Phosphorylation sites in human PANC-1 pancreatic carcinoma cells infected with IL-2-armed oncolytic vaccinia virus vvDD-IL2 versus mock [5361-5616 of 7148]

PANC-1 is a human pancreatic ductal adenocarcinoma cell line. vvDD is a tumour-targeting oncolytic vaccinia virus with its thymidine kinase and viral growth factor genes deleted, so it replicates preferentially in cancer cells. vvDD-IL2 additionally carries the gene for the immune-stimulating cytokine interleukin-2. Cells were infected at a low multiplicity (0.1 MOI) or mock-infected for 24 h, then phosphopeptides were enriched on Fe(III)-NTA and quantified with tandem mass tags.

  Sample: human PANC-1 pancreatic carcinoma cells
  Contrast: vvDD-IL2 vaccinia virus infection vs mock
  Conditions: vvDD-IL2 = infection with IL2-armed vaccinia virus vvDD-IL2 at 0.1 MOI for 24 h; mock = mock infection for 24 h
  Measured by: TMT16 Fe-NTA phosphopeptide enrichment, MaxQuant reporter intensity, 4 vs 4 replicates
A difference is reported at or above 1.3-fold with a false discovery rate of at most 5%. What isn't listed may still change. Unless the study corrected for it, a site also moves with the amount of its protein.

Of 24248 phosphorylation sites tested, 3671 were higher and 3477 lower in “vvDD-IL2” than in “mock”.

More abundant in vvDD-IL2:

| gene | site | protein id | fold | same direction in |
| --- | --- | --- | --- | --- |
| RTKN | S239 | Q9BST9 | 1.5x | 4/4 |
| USP36 | S613 | Q9P275 | 1.5x | 4/4 |
| HDGFL2 | S454 | Q7Z4V5 | 1.5x | 4/4 |
| JMJD1C | S317 | Q15652 | 1.5x | 4/4 |
| KCNK10 | Y479 | P57789 | 1.5x | 4/4 |
| DNAJB14 | S85 | Q8TBM8 | 1.5x | 4/4 |
| TP53BP1 | S366 | Q12888 | 1.5x | 4/4 |
| C2CD2L | S502 | O14523 | 1.5x | 4/4 |
| SUGP2 | S572 | Q8IX01 | 1.5x | 4/4 |
| VIM | T446 | P08670 | 1.5x | 4/4 |
| RPL7 | T17 | P18124 | 1.5x | 4/4 |
| BICRAL | S623 | Q6AI39 | 1.5x | 4/4 |
| PCIF1 | S144 | Q9H4Z3 | 1.5x | 4/4 |
| SPRED2 | S206 | Q7Z698 | 1.5x | 4/4 |
| EPS15 | T777 | P42566 | 1.5x | 4/4 |
| HUWE1 | S3052 | Q7Z6Z7 | 1.5x | 4/4 |
| EIF4B | S418 | P23588 | 1.5x | 4/4 |
| ACIN1 | S377 | Q9UKV3 | 1.5x | 4/4 |
| NOP2 | S58 | P46087 | 1.5x | 4/4 |
| THRAP3 | S55 | Q9Y2W1 | 1.5x | 4/4 |
| SLTM | S909 | Q9NWH9 | 1.5x | 4/4 |
| VCPIP1 | S994 | Q96JH7 | 1.5x | 4/4 |
| SRSF6 | S119 | Q13247 | 1.5x | 4/4 |
| NFIC | S279 | P08651 | 1.5x | 4/4 |
| SRRM2 | S1054 | Q9UQ35 | 1.5x | 4/4 |
| SRRM2 | S1975 | Q9UQ35 | 1.5x | 4/4 |
| MLX | S7 | Q9UH92 | 1.5x | 4/4 |
| RUSC1 | S720 | Q9BVN2 | 1.5x | 4/4 |
| SYNRG | S1075 | Q9UMZ2 | 1.5x | 4/4 |
| ARHGEF11 | T672 | O15085 | 1.5x | 4/4 |
| MLLT1 | S209 | Q03111 | 1.5x | 4/4 |
| RB1CC1 | S644 | Q8TDY2 | 1.5x | 4/4 |
| DIP2C | S70 | Q9Y2E4 | 1.5x | 4/4 |
| PHF12 | S134 | Q96QT6 | 1.5x | 4/4 |
| VPS26A | S321 | O75436 | 1.5x | 4/4 |
| PRRC2A | S1314 | P48634 | 1.5x | 4/4 |
| HRH1 | S235 | P35367 | 1.5x | 4/4 |
| AHNAK | S5769 | Q09666 | 1.5x | 4/4 |
| SYNCRIP | S587 | O60506 | 1.5x | 4/4 |
| ORAOV1 | S61 | H3BPK6 | 1.4x | 4/4 |
| RIF1 | S1697 | Q5UIP0 | 1.4x | 4/4 |
| PIK3R2 | S119 | O00459 | 1.4x | 4/4 |
| RBM15 | S708 | Q96T37 | 1.4x | 4/4 |
| MKI67 | S3041 | P46013 | 1.4x | 4/4 |
| HP1BP3 | S142 | Q5SSJ5 | 1.4x | 4/4 |
| MYO1E | S942 | Q12965 | 1.4x | 4/4 |
| SRRM1 | T205 | Q8IYB3 | 1.4x | 4/4 |
| BRWD1 | S696 | Q9NSI6 | 1.4x | 4/4 |
| RIF1 | T1372 | Q5UIP0 | 1.4x | 4/4 |
| PTPN13 | S1085 | Q12923 | 1.4x | 4/4 |
| C1orf43 | S211 | Q9BWL3 | 1.4x | 4/4 |
| SAFB | S557 | Q15424 | 1.4x | 4/4 |
| SUMO1 | T76 | P63165 | 1.4x | 4/4 |
| BRI3BP | S248 | Q8WY22 | 1.4x | 4/4 |
| DPF2 | S142 | Q92785 | 1.4x | 4/4 |
| ACIN1 | S210 | Q9UKV3 | 1.4x | 4/4 |
| AKAP12 | S290 | Q02952 | 1.4x | 4/4 |
| SRBD1 | S151 | Q8N5C6 | 1.4x | 4/4 |
| PAPOLG | S525 | Q9BWT3 | 1.4x | 4/4 |
| PPFIBP1 | S999 | Q86W92 | 1.4x | 4/4 |
| PLXNA1 | S1672 | Q9UIW2 | 1.4x | 4/4 |
| PPIG | S514 | Q13427 | 1.4x | 4/4 |
| WIPF2 | S235 | Q8TF74 | 1.4x | 4/4 |
| PRPF38B | S534 | Q5VTL8 | 1.4x | 4/4 |
| CENPF | S3054 | P49454 | 1.4x | 4/4 |
| RNPS1 | S52 | Q15287 | 1.4x | 4/4 |
| HNRNPU | S267 | Q00839 | 1.4x | 4/4 |
| TASOR | S971 | Q9UK61 | 1.4x | 4/4 |
| RBM14 | S242 | Q96PK6 | 1.4x | 4/4 |
| NUP88 | S44 | Q99567 | 1.4x | 4/4 |
| OCLN | T305 | Q16625 | 1.4x | 4/4 |
| SRSF1 | S234 | Q07955 | 1.4x | 4/4 |
| BOD1L1 | S870 | Q8NFC6 | 1.4x | 4/4 |
| SRRM2 | S1791 | Q9UQ35 | 1.4x | 4/4 |
| PAPOLG | S684 | Q9BWT3 | 1.4x | 4/4 |
| TNRC6B | S576 | Q9UPQ9 | 1.4x | 4/4 |
| SET | S184 | Q01105 | 1.4x | 4/4 |
| TOM1L1 | S321 | O75674 | 1.4x | 4/4 |
| EIF4B | S131 | P23588 | 1.4x | 4/4 |
| PPP1R9A | S338 | Q9ULJ8 | 1.4x | 4/4 |
| DSG2 | S680 | Q14126 | 1.4x | 4/4 |
| SPN | T341 | P16150 | 1.4x | 4/4 |
| PPIG | S717 | Q13427 | 1.4x | 4/4 |
| TMEM87B | S494 | Q96K49 | 1.4x | 4/4 |
| CRACR2B | S3 | Q8N4Y2 | 1.4x | 4/4 |
| SAFB | S209 | Q15424 | 1.4x | 4/4 |
| UTP14A | S437 | Q9BVJ6 | 1.4x | 4/4 |
| TMEM51 | S192 | Q9NW97 | 1.4x | 4/4 |
| GTF3C1 | S754 | Q12789 | 1.4x | 4/4 |
| GPATCH1 | T223 | Q9BRR8 | 1.4x | 4/4 |
| MAP1B | S1803 | P46821 | 1.4x | 4/4 |
| ASF1A | S166 | Q9Y294 | 1.4x | 4/4 |
| CHAMP1 | S275 | Q96JM3 | 1.4x | 4/4 |
| HDGFL2 | S671 | Q7Z4V5 | 1.4x | 4/4 |
| MTX3 | S311 | Q5HYI7 | 1.4x | 4/4 |
| THRAP3 | S46 | Q9Y2W1 | 1.4x | 4/4 |
| VIM | S87 | P08670 | 1.4x | 4/4 |
| SFSWAP | S832 | Q12872 | 1.4x | 4/4 |
| ATR | S435 | Q13535 | 1.4x | 4/4 |
| PPIE | S97 | Q9UNP9 | 1.4x | 4/4 |
| AFF4 | S553 | Q9UHB7 | 1.4x | 4/4 |
| SRRM1 | S391 | Q8IYB3 | 1.4x | 4/4 |
| RAB3D | S3 | O95716 | 1.4x | 4/4 |
| SLBP | S7 | Q14493 | 1.4x | 4/4 |
| PAWR | S231 | Q96IZ0 | 1.4x | 4/4 |
| ALS2 | S1349 | Q96Q42 | 1.4x | 4/4 |
| CIC | S1082 | Q96RK0 | 1.4x | 4/4 |
| PTDSS2 | T38 | Q9BVG9 | 1.4x | 4/4 |
| CWC27 | S313 | Q6UX04 | 1.4x | 4/4 |
| MARCKSL1 | S104 | P49006 | 1.4x | 4/4 |
| ELF4 | S157 | Q99607 | 1.4x | 4/4 |
| JAGN1 | S15 | Q8N5M9 | 1.4x | 4/4 |
| PPHLN1 | S143 | Q8NEY8 | 1.4x | 4/4 |
| ADAM9 | S752 | Q13443 | 1.4x | 4/4 |
| THOC2 | S1246 | Q8NI27 | 1.4x | 4/4 |
| DST | S575 | Q03001 | 1.4x | 4/4 |
| USP6NL | S415 | Q92738 | 1.4x | 4/4 |
| OCLN | S321 | Q16625 | 1.4x | 4/4 |
| MYCBP2 | S3932 | O75592 | 1.4x | 4/4 |
| BOD1L1 | S1108 | Q8NFC6 | 1.4x | 4/4 |
| CALCOCO2 | S445 | Q13137 | 1.4x | 4/4 |
| SAFB | S768 | Q15424 | 1.4x | 4/4 |
| MATR3 | S621 | P43243 | 1.4x | 4/4 |
| A0A087WZ62 | S249 | A0A087WZ62 | 1.4x | 4/4 |
| KIAA1549 | S1349 | Q9HCM3 | 1.4x | 4/4 |
| CCNL1 | S445 | Q9UK58 | 1.4x | 4/4 |
| SRSF7 | S204 | Q16629 | 1.4x | 4/4 |
| SYNPO | S536 | Q8N3V7 | 1.4x | 4/4 |

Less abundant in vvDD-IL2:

| symbol | residue | protein id | fold | same direction in |
| --- | --- | --- | --- | --- |
| PLEKHG2 | S1049 | Q9H7P9 | 1.4x | 4/4 |
| PACS1 | S430 | Q6VY07 | 1.4x | 4/4 |
| BRAP | S117 | Q7Z569 | 1.4x | 4/4 |
| HECW2 | S48 | Q9P2P5 | 1.4x | 4/4 |
| STRN4 | S167 | Q9NRL3 | 1.4x | 4/4 |
| CCDC6 | S419 | Q16204 | 1.4x | 4/4 |
| JCAD | S255 | Q9P266 | 1.4x | 4/4 |
| DLG1 | S598 | Q12959 | 1.4x | 4/4 |
| AP3D1 | S688 | O14617 | 1.4x | 4/4 |
| ZFP90 | S406 | Q8TF47 | 1.4x | 4/4 |
| SLAIN2 | S456 | Q9P270 | 1.4x | 4/4 |
| GTF2F1 | T331 | P35269 | 1.4x | 4/4 |
| ERCC6L | S14 | Q2NKX8 | 1.4x | 4/4 |
| TTC28 | S2120 | Q96AY4 | 1.4x | 4/4 |
| PCIF1 | S159 | Q9H4Z3 | 1.4x | 4/4 |
| CDK13 | T494 | Q14004 | 1.4x | 4/4 |
| MZT2B | S152 | Q6NZ67 | 1.4x | 4/4 |
| FOXA2 | S223 | Q9Y261 | 1.4x | 4/4 |
| TPRN | S418 | Q4KMQ1 | 1.4x | 4/4 |
| RICTOR | S21 | Q6R327 | 1.4x | 4/4 |
| CENPF | S160 | P49454 | 1.4x | 4/4 |
| QSER1 | T1341 and/or S1348 | Q2KHR3 | 1.4x | 4/4 |
| EIF4G1 | S1092 | Q04637 | 1.4x | 4/4 |
| RBM33 | S205 | Q96EV2 | 1.4x | 4/4 |
| MKI67 | S1693 | P46013 | 1.4x | 4/4 |
| GIT2 | S415 | Q14161 | 1.4x | 4/4 |
| L1CAM | S1178 | P32004 | 1.4x | 4/4 |
| FAM83D | S458 | Q9H4H8 | 1.4x | 4/4 |
| SGO1 | S256 | Q5FBB7 | 1.4x | 4/4 |
| SPTBN1 | S2341 | Q01082 | 1.4x | 4/4 |
| GOLGB1 | S138 | Q14789 | 1.4x | 4/4 |
| KRT8 | S27 | P05787 | 1.4x | 4/4 |
| SEC23IP | S134 | Q9Y6Y8 | 1.4x | 4/4 |
| CCDC88A | S1717 | Q3V6T2 | 1.4x | 4/4 |
| TXNDC9 | S221 and/or S223 | O14530 | 1.4x | 4/4 |
| TOR1AIP1 | T20 | Q5JTV8 | 1.4x | 4/4 |
| SEPTIN9 | S30 | Q9UHD8 | 1.4x | 4/4 |
| EIF4G1 | S1209 | Q04637 | 1.4x | 4/4 |
| ZC3HAV1 | S257 | Q7Z2W4 | 1.4x | 4/4 |
| MICAL3 | S1337 | Q7RTP6 | 1.4x | 4/4 |
| ADRA1B | S470 | P35368 | 1.4x | 4/4 |
| PHC3 | S762 | Q8NDX5 | 1.4x | 4/4 |
| MAP3K20 | S727 | Q9NYL2 | 1.4x | 4/4 |
| ROCK1 | S1328 | Q13464 | 1.4x | 4/4 |
| GLCCI1 | S140 | Q86VQ1 | 1.4x | 4/4 |
| LRCH3 | S516 | Q96II8 | 1.4x | 4/4 |
| SLC16A1 | T466 | P53985 | 1.4x | 4/4 |
| PLEKHG2 | S482 | Q9H7P9 | 1.4x | 4/4 |
| CDCA5 | S33 | Q96FF9 | 1.4x | 4/4 |
| SPRY2 | S167 | O43597 | 1.4x | 4/4 |
| KIAA1671 | S1800 | Q9BY89 | 1.4x | 4/4 |
| SRRM2 | S1652 and/or S1653 | Q9UQ35 | 1.4x | 4/4 |
| ARAF | S274 | P10398 | 1.4x | 4/4 |
| SGTA | S77 | O43765 | 1.4x | 4/4 |
| FLYWCH1 | S21 | Q4VC44 | 1.4x | 4/4 |
| STK4 | T177 | Q13043 | 1.4x | 4/4 |
| PRRC2A | S808 | P48634 | 1.4x | 4/4 |
| UBAP2 | T259 | Q5T6F2 | 1.4x | 4/4 |
| ZFHX4 | S508 | Q86UP3 | 1.4x | 4/4 |
| TLE3 | S217 | Q04726 | 1.4x | 4/4 |
| NIN | S1550 | Q8N4C6 | 1.4x | 4/4 |
| ASXL2 | S885 | Q76L83 | 1.4x | 4/4 |
| NDRG1 | S330 | Q92597 | 1.4x | 4/4 |
| SLC4A1AP | S28 | Q9BWU0 | 1.4x | 4/4 |
| AHNAK | S2454 | Q09666 | 1.4x | 4/4 |
| PPIP5K1 | S987 | Q6PFW1 | 1.4x | 4/4 |
| TCEAL3 | S121 | Q969E4 | 1.4x | 4/4 |
| TJP2 | S978 | Q9UDY2 | 1.4x | 4/4 |
| APIP | S87 | Q96GX9 | 1.4x | 4/4 |
| TATDN2 | S454 | Q93075 | 1.4x | 4/4 |
| EMD | S163 | P50402 | 1.4x | 4/4 |
| CHAMP1 | S284 | Q96JM3 | 1.4x | 4/4 |
| SIK2 | S576 | Q9H0K1 | 1.4x | 4/4 |
| MAP2 | S1480 | P11137 | 1.4x | 4/4 |
| SON | S1780 | P18583 | 1.4x | 4/4 |
| KMT2D | S1606 | O14686 | 1.4x | 4/4 |
| BCLAF1 | S755 | Q9NYF8 | 1.4x | 4/4 |
| MYPN | S867 | Q86TC9 | 1.4x | 4/4 |
| AHNAK | S886 | Q09666 | 1.4x | 4/4 |
| PDS5B | S1369 | Q9NTI5 | 1.4x | 4/4 |
| TUT7 | S600 | Q5VYS8 | 1.4x | 4/4 |
| MASTL | S598 | Q96GX5 | 1.4x | 4/4 |
| H2BC14 | S57 | Q99879 | 1.4x | 4/4 |
| IL13RA1 | S415 | P78552 | 1.4x | 4/4 |
| SH3BP2 | S444 | P78314 | 1.4x | 4/4 |
| USP1 | S313 | O94782 | 1.4x | 4/4 |
| ATN1 | S645 | P54259 | 1.4x | 4/4 |
| SIPA1 | S884 | Q96FS4 | 1.4x | 4/4 |
| PARP2 | S34 | Q9UGN5 | 1.4x | 4/4 |
| CRYBG1 | S483 | Q9Y4K1 | 1.4x | 4/4 |
| OBI1 | S210 | Q5W0B1 | 1.4x | 4/4 |
| NSD1 | S948 | Q96L73 | 1.4x | 4/4 |
| KLC1 | T462 | Q07866 | 1.4x | 4/4 |
| ATRX | S67 | P46100 | 1.4x | 4/4 |
| CKAP2 | S614 | Q8WWK9 | 1.4x | 4/4 |
| ATAD2B | S98 | Q9ULI0 | 1.4x | 4/4 |
| RANBP3 | S333 | Q9H6Z4 | 1.4x | 4/4 |
| PRC1 | S513 | O43663 | 1.4x | 4/4 |
| BRD7 | S289 | Q9NPI1 | 1.4x | 4/4 |
| ASPM | S425 | Q8IZT6 | 1.4x | 4/4 |
| MAP4 | S580 | P27816 | 1.4x | 4/4 |
| NOL8 | S663 | Q76FK4 | 1.4x | 4/4 |
| CCDC97 | S257 | Q96F63 | 1.4x | 4/4 |
| HOXB6 | S214 | P17509 | 1.4x | 4/4 |
| PMS2 | S445 | P54278 | 1.4x | 4/4 |
| MAP3K1 | S275 | Q13233 | 1.4x | 4/4 |
| MKI67 | T2773 | P46013 | 1.4x | 4/4 |
| ABLIM1 | S706 | O14639 | 1.4x | 4/4 |
| SIPA1L1 | S208 | O43166 | 1.4x | 4/4 |
| EVPL | S14 | Q92817 | 1.4x | 4/4 |
| AHNAK | S1747 | Q09666 | 1.4x | 4/4 |
| SNAPC5 | S96 | O75971 | 1.4x | 4/4 |
| CTNND1 | T98 | O60716 | 1.4x | 4/4 |
| RPL24 | T83 | P83731 | 1.4x | 4/4 |
| ALDOA | S46 | P04075 | 1.4x | 4/4 |
| MINK1 | S601 | Q8N4C8 | 1.4x | 4/4 |
| CHTF18 | S64 | Q8WVB6 | 1.4x | 4/4 |
| MIS18BP1 | S1116 | Q6P0N0 | 1.4x | 4/4 |
| CSNK1D | S331 | P48730 | 1.4x | 4/4 |
| BTBD7 | S1119 | Q9P203 | 1.4x | 4/4 |
| NEK9 | S829 | Q8TD19 | 1.4x | 4/4 |
| MKI67 | T2406 | P46013 | 1.4x | 4/4 |
| RRP1B | S736 | Q14684 | 1.4x | 4/4 |
| NDC1 | T414 | Q9BTX1 | 1.4x | 4/4 |
| STXBP5 | S759 | Q5T5C0 | 1.4x | 4/4 |
| MKI67 | T2212 | P46013 | 1.4x | 4/4 |
| NIPBL | S679 | Q6KC79 | 1.4x | 4/4 |
| TNRC18 | T2146 | O15417 | 1.4x | 4/4 |